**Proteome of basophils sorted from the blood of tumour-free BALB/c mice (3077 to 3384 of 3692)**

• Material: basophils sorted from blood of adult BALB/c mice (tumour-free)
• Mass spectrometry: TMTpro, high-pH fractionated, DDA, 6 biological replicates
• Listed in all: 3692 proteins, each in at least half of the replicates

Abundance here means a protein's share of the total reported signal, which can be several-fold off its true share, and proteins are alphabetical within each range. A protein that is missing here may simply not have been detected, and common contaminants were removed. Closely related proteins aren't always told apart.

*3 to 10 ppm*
Abcb10 (ATP-binding cassette sub-family B member 10, mitochondrial); Abcd1 (ATP-binding cassette sub-family D member 1); Acox3 (Peroxisomal acyl-coenzyme A oxidase 3); Acsf2 (Medium-chain acyl-CoA ligase ACSF2, mitochondrial); Actbl2 (Beta-actin-like protein 2); Afdn (Afadin); Agl (Glycogen debranching enzyme); Ahcyl2 (Putative adenosylhomocysteinase 3); Anks1 (Ankyrin repeat and SAM domain-containing protein 1A); Armc6 (Armadillo repeat-containing protein 6); Asap1 (ArfGAP with SH3 domain, ankyrin repeat and PH domain1).
Ate1 (Arginyl-tRNA--protein transferase 1); Aup1 (Lipid droplet-regulating VLDL assembly factor AUP1); Bacc1 (BPTF-associated chromatin complex component 1); Basp1 (Brain acid soluble protein 1); Baz2a (Bromodomain adjacent to zinc finger domain protein 2A); Bloc1s1 (Biogenesis of lysosome-related organelles complex 1 subunit 1); Bptf (Bromodomain PHD finger transcription factor); Btaf1 (B-TFIID TATA-box binding protein associated factor 1); Casp6 (Caspase-6); Ccdc43 (Coiled-coil domain-containing protein 43); Ccdc51 (Mitochondrial potassium channel).
Ccdc88a (Coiled coil domain containing 88A); Ccdc9 (Coiled-coil domain containing 9); Ccnk (Cyclin-K); Cd244 (Natural killer cell receptor 2B4); Cd5l (CD5 antigen-like); Cdc27 (Cell division cycle protein 27 homolog); Cep55 (Centrosomal protein of 55 kDa); Ces1b (Carboxylic ester hydrolase); Ces2g (Carboxylic ester hydrolase); Chd9 (Chromodomain-helicase-DNA-binding protein 9); Chid1 (Chitinase domain-containing protein 1).
Chmp5 (Charged multivesicular body protein 5); Chmp6 (Charged multivesicular body protein 6); Cib1 (Calcium and integrin-binding protein 1); Cisd1 (CDGSH iron-sulfur domain-containing protein 1); Clasp1 (CLIP-associating protein 1); Clec10a (C-type lectin domain family 10, member A); Cnot8 (CCR4-NOT transcription complex subunit 8); Coa6 (Cytochrome c oxidase assembly factor 6 homolog); Cog1 (Conserved oligomeric Golgi complex subunit 1); Cops7a (COP9 signalosome complex subunit 7a); Cp (Ceruloplasmin).
Cpsf4 (Cleavage and polyadenylation specificity factor subunit 4); Ctdspl2 (CTD small phosphatase-like protein 2); Ctnnd1 (Catenin delta 1); Cwc27 (Spliceosome-associated protein CWC27 homolog); Czib (CXXC motif containing zinc binding protein); Dapk2 (Death-associated protein kinase 2); Dapp1 (Dual adapter for phosphotyrosine and 3-phosphotyrosine and 3-phosphoinositide); Dbr1 (Lariat debranching enzyme); Dcun1d1 (DCN1-like protein); Ddx47 (Probable ATP-dependent RNA helicase DDX47); Dennd1c (DENN domain-containing protein 1C).
Dgkg (Diacylglycerol kinase gamma); Dhrsx (Polyprenol dehydrogenase); Dlgap4 (Disks large-associated protein 4); Dnajb12 (DnaJ heat shock protein family (Hsp40) member B12); Dnajc1 (DnaJ homolog subfamily C member 1); Dnajc11 (DnaJ homolog subfamily C member 11); Dst (Dystonin); Dyrk1a (Dual specificity tyrosine-phosphorylation-regulated kinase 1A); Efr3a (Protein EFR3 homolog A); Eif2b2 (Translation initiation factor eIF2B subunit beta); Eipr1 (EARP and GARP complex-interacting protein 1).
Elp1 (Elongator complex protein 1); Emilin1 (EMILIN-1); Enpp5 (Ectonucleotide pyrophosphatase/phosphodiesterase family member 5); Ensa (Alpha-endosulfine); Ep400 (E1A-binding protein p400); Epm2aip1 (EPM2A-interacting protein 1); Eppk1 (Epiplakin); Epx (Eosinophil peroxidase); Erlec1 (Endoplasmic reticulum lectin 1); Evl (Ena/VASP-like protein); Exoc1 (Exocyst complex component 1).
Exoc2 (Exocyst complex component 2); Exosc7 (Exosome complex exonuclease RRP42); Exosc9 (Exosome complex component RRP45); Faf2 (FAS-associated factor 2); Fam114a2 (Protein FAM114A2); Fam136a (Protein FAM136A); Fam50a (Protein FAM50A); Gale (UDP-glucose 4-epimerase); Galt (Galactose-1-phosphate uridylyltransferase); Gcc2 (GRIP and coiled-coil domain-containing protein 2); Gclc (Glutamate--cysteine ligase catalytic subunit).
Gipc1 (PDZ domain-containing protein GIPC1); Git1 (ARF GTPase-activating protein GIT1); Gm45837 (Phosphodiesterase); Gopc (Golgi-associated PDZ and coiled-coil motif-containing protein); Gpatch11 (G patch domain-containing protein 11); Gphn (Gephyrin); Gpkow (G-patch domain and KOW motifs-containing protein); Gsdma (Gasdermin-A); Gtpbp4 (GTP-binding protein 4); Gvin1 (GTPase, very large interferon inducible 1); H2-Ab1 (H-2 class II histocompatibility antigen, A-D beta chain).
H2-T23 (H-2 class I histocompatibility antigen, D-37 alpha chain); Hacl1 (2-hydroxyacyl-CoA lyase 1); Heatr1 (HEAT repeat-containing protein 1); Heatr5b (HEAT repeat-containing protein 5B); Hectd3 (E3 ubiquitin-protein ligase HECTD3); Hexim1 (Protein HEXIM1); Hmox1 (Heme oxygenase 1); Hnmt (Histamine N-methyltransferase); Hras (GTPase HRas); Ifi211 (Interferon-activable protein 211); Igbp1 (Immunoglobulin-binding protein 1).
Ighg2a (Immunoglobulin heavy constant gamma 2A); Igsf6 (Immunoglobulin superfamily member 6); Ikzf2 (IKAROS family zinc finger 2); Inpp4b (phosphatidylinositol-3,4-bisphosphate 4-phosphatase); Irf9 (Interferon regulatory factor 9); Irgm2 (Immunity-related GTPase family M member 2); Irgq (Immunity-related GTPase family Q protein); Itpa (Inosine triphosphate pyrophosphatase); Itpr1 (Inositol 1,4,5-trisphosphate-gated calcium channel ITPR1); Kat5 (Histone acetyltransferase KAT5); Kdm3b (Lysine-specific demethylase 3B).
Klra2 (Killer cell lectin-like receptor 2); Kpna3 (Importin subunit alpha-4); Lama5 (Laminin subunit alpha-5); Lilra6 (Leukocyte immunoglobulin-like receptor, subfamily A (with TM domain), member 6); Lmtk2 (Serine/threonine-protein kinase LMTK2); Lpgat1 (Lysophosphatidylglycerol acyltransferase 1); Luc7l (Putative RNA-binding protein Luc7-like 1); Lyz2 (Lysozyme C-2); Maoa (Amine oxidase [flavin-containing] A); Marcksl1 (MARCKS-related protein); Mbd1 (Methyl-CpG-binding domain protein 1).
Mbd3 (Methyl-CpG-binding domain protein 3); Mccc1 (Methylcrotonoyl-CoA carboxylase subunit alpha, mitochondrial); Mcmbp (Mini-chromosome maintenance complex-binding protein); Mecp2 (Methyl-CpG-binding protein 2); Mff (Mitochondrial fission factor); Mfn2 (Mitofusin-2); Mfsd6 (Major facilitator superfamily domain-containing protein 6); Mindy2 (Ubiquitin carboxyl-terminal hydrolase MINDY-2); Mmtag2 (Multiple myeloma tumor-associated protein 2 homolog); Morc3 (MORC family CW-type zinc finger protein 3); Morf4l1 (Mortality factor 4-like protein 1).
Mrpl11 (Large ribosomal subunit protein uL11m); Mrpl37 (Large ribosomal subunit protein mL37); Mrpl39 (Large ribosomal subunit protein mL39); Mrps30 (Large ribosomal subunit protein mL65); Msh6 (DNA mismatch repair protein Msh6); Mthfsl (5-formyltetrahydrofolate cyclo-ligase); Mtmr6 (Phosphatidylinositol-3,5-bisphosphate 3-phosphatase MTMR6); Myh4 (Myosin-4); Myo6 (Unconventional myosin-VI); Naa30 (N-alpha-acetyltransferase 30); Nagpa (N-acetylglucosamine-1-phosphodiester alpha-N-acetylglucosaminidase).
Nbas (Neuroblastoma amplified sequence); Nck2 (Cytoplasmic protein NCK2); Ncoa2 (Nuclear receptor coactivator 2); Ndel1 (Nuclear distribution protein nudE-like 1); Neb (Nebulin); Nedd4l (E3 ubiquitin-protein ligase NEDD4-like); Nelfa (Negative elongation factor A); Nelfcd (Negative elongation factor complex member C/D, Th1l); Nfatc1 (Nuclear factor of activated T cells, cytoplasmic, calcineurin dependent 1); Nin (Ninein); Nit2 (Omega-amidase NIT2).
Nmi (N-myc-interactor); Nr2c2 (Nuclear receptor subfamily 2, group C, member 2); Nsmce3 (Non-structural maintenance of chromosomes element 3 homolog); Nubp1 (Cytosolic Fe-S cluster assembly factor NUBP1); Oas3 (2'-5'-oligoadenylate synthase 3); Orc2 (Origin recognition complex subunit 2); Orc4 (Origin recognition complex subunit 4); Ormdl3 (ORM1-like protein 3); Osbpl2 (Oxysterol-binding protein-related protein 2); Otud4 (OTU domain-containing protein 4); P18524 (Ig heavy chain V region RF).
Pag1 (Phosphoprotein associated with glycosphingolipid-enriched microdomains 1); Pank1 (Pantothenate kinase 1); Paxx (Protein PAXX); Pdhx (Pyruvate dehydrogenase protein X component, mitochondrial); Pex14 (Peroxisomal membrane protein PEX14); Pex19 (Peroxisomal biogenesis factor 19); Phf14 (PHD finger protein 14); Phf20l1 (PHD finger protein 20-like protein 1); Phf8 (Histone lysine demethylase PHF8); Phip (PH-interacting protein); Pigk (GPI-anchor transamidase).
Pik3r4 (Phosphoinositide 3-kinase regulatory subunit 4); Plaur (Urokinase plasminogen activator surface receptor); Pnpt1 (Polyribonucleotide nucleotidyltransferase 1, mitochondrial); Ppfia1 (Ppfia1 protein); Ppie (Peptidyl-prolyl cis-trans isomerase E); Ppil3 (Peptidyl-prolyl cis-trans isomerase-like 3); Ppp1r21 (Protein phosphatase 1 regulatory subunit 21); Ppp2r1b (Protein phosphatase 2, regulatory subunit A, beta); Prcc (Papillary Renal Cell carcinoma (Translocation-associated)); Prkag2 (5'-AMP-activated protein kinase subunit gamma-2); Pros1 (Vitamin K-dependent protein S).
Prpf38a (Pre-mRNA-splicing factor 38A); Prrc2a (Protein PRRC2A); Psme4 (Proteasome activator complex subunit 4); Pts (6-pyruvoyl tetrahydrobiopterin synthase); Pus1 (Pseudouridine synthase 1); Q3TQI7 (Splicing factor C9orf78 homolog); Rabep1 (Rab GTPase-binding effector protein 1); Rap2a (Ras-related protein Rap-2a); Rbms1 (RNA binding motif, single stranded interacting protein 1); Retnlg (Resistin-like gamma); Rfx1 (MHC class II regulatory factor RFX1).
Rgs10 (Regulator of G-protein signaling 10); Rgs14 (Regulator of G-protein signaling 14); Rhob (Rho-related GTP-binding protein RhoB); Rnf14 (E3 ubiquitin-protein ligase RNF14); Rnf2 (E3 ubiquitin-protein ligase RING2); Rpl32-ps (Putative large ribosomal subunit protein eL32'); Rps27l (Small ribosomal subunit protein eS27-like); Rsrc1 (Serine/Arginine-related protein 53); Rxra (Retinoic acid receptor RXR); S100a1 (Protein S100-A1); Scarb2 (Lysosome membrane protein 2).
Scyl1 (N-terminal kinase-like protein); Scyl2 (SCY1-like protein 2); Sdf4 (45 kDa calcium-binding protein); Sec16a (Protein transport protein Sec16A); Selplg (Selectin, platelet (p-selectin) ligand); Sfswap (Splicing factor, suppressor of white-apricot homolog); Shoc2 (Leucine-rich repeat protein SHOC-2); Slc38a10 (Solute carrier family 38, member 10); Slc4a1ap (Solute carrier family 4 (anion exchanger), member 1, adaptor protein); Slirp (SRA stem-loop-interacting RNA-binding protein, mitochondrial); Smpd2 (Sphingomyelin phosphodiesterase 2).
Smpd4 (Sphingomyelin phosphodiesterase 4); Snx17 (Sorting nexin-17); Sorl1 (Sortilin-related receptor); Spart (Spartin); Sra1 (Steroid receptor RNA activator 1); Srcap (Snf2-related CREBBP activator protein); Stam (Signal transducing adapter molecule 1); Stam2 (Signal transducing adapter molecule 2); Stx11 (Syntaxin-11); Stx5a (Syntaxin 5A); Supt3 (SPT3, SAGA and STAGA complex component).
Suz12 (Polycomb protein Suz12); Swi5 (DNA repair protein SWI5 homolog); Syne2 (Nesprin-2); Sytl2 (Synaptotagmin-like protein 2); Taf4 (TATA-box binding protein associated factor 4); Tbcel (Tubulin-specific chaperone cofactor E-like protein); Tbk1 (Serine/threonine-protein kinase TBK1); Tbrg4 (FAST kinase domain-containing protein 4); Tcirg1 (V-type proton ATPase subunit a); Tdg (G/T mismatch-specific thymine DNA glycosylase); Terf2 (Telomeric repeat-binding factor 2).
Tgoln1 (Trans-Golgi network integral membrane protein 1); Thoc6 (THO complex subunit 6 homolog); Thtpa (Thiamine-triphosphatase); Tle1 (Transducin-like enhancer of split 1); Tmem14c (Transmembrane protein 14C); Toe1 (Target of EGR1 protein 1); Tomm20 (Mitochondrial import receptor subunit TOM20 homolog); Tor1b (Torsin-1B); Tox4 (TOX high mobility group box family member 4); Tradd (Tumor necrosis factor receptor type 1-associated DEATH domain protein); Trappc12 (Trafficking protein particle complex subunit 12).
Triap1 (TP53-regulated inhibitor of apoptosis 1); Trim25 (E3 ubiquitin/ISG15 ligase TRIM25); Trip11 (Thyroid hormone receptor interactor 11); Trmt112 (Multifunctional methyltransferase subunit TRM112-like protein); Trp53rka (non-specific serine/threonine protein kinase); Trpv2 (Transient receptor potential cation channel subfamily V member 2); Ttc1 (Tetratricopeptide repeat protein 1); Tut7 (Terminal uridylyltransferase 7); Txnip (Thioredoxin-interacting protein); Tyms (Thymidylate synthase); Uba1y (Ubiquitin-like modifier-activating enzyme 1 Y).
Uba5 (Ubiquitin-like modifier-activating enzyme 5); Ube2q1 (Ubiquitin-conjugating enzyme E2 Q1); Ube4b (Ubiquitin conjugation factor E4); Ubfd1 (Ubiquitin domain-containing protein UBFD1); Ubr5 (E3 ubiquitin-protein ligase UBR5); Ufsp2 (Ufm1-specific protease 2); Uimc1 (BRCA1-A complex subunit RAP80); Unc45a (Protein unc-45 homolog A); Unk (RING finger protein unkempt homolog); Utp18 (U3 small nucleolar RNA-associated protein 18 homolog); Utp6 (U3 small nucleolar RNA-associated protein 6 homolog).
Vamp3 (Vesicle-associated membrane protein 3); Vamp7 (Vesicle-associated membrane protein 7); Vps11 (Vacuolar protein sorting-associated protein 11 homolog); Vps33b (Vacuolar protein sorting-associated protein 33B); Vps39 (Vam6/Vps39-like protein); Wdr43 (WD repeat-containing protein 43); Wdr48 (WD repeat-containing protein 48); Xpo5 (Exportin-5); Xrn1 (5'-3' exoribonuclease 1); Yeats4 (YEATS domain-containing protein 4); Yme1l1 (ATP-dependent zinc metalloprotease YME1L1).
Ythdf1 (YTH domain-containing family protein); Zbtb7a (Zinc finger and BTB domain-containing protein 7A); Zfand2b (AN1-type zinc finger protein 2B); Zfand6 (AN1-type zinc finger protein 6); Zfp326 (DBIRD complex subunit ZNF326); Zfp740 (Zinc finger protein 740); Zfx (Zinc finger X-chromosomal protein); Znf148 (Zinc finger protein 148); Znf346 (Zinc finger protein 346); Znf592 (Zinc finger protein 592); Znf608 (Zinc finger protein 608).